Probable two-component response regulator (PA1157) in Pseudomonas aeruginosa [Q9I4I0]

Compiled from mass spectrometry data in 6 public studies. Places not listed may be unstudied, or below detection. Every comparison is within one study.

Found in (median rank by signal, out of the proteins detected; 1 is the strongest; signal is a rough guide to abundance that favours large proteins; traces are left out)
cultured cells (Pseudomonas aeruginosa with Pseudomonas phage phiKZ)	#2000 of 3300 (1 study)
cultured cells	#2100 of 3800 (5 studies, 1600 to 2600)

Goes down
Pseudomonas aeruginosa clinical isolate LESB58 grown in cation-adjusted Mueller-Hinton broth | carbenicillin (4 h) vs untreated 4 h control | 2.4-fold (n=4)
Pseudomonas aeruginosa cultured in LB medium to early stationary phase | oxaborole-resistant mutant 10 vs wild type | 1.8-fold (n=4)
Pseudomonas aeruginosa cultured in LB medium to early stationary phase | oxaborole-resistant mutant 11 vs wild type | 2-fold (n=4)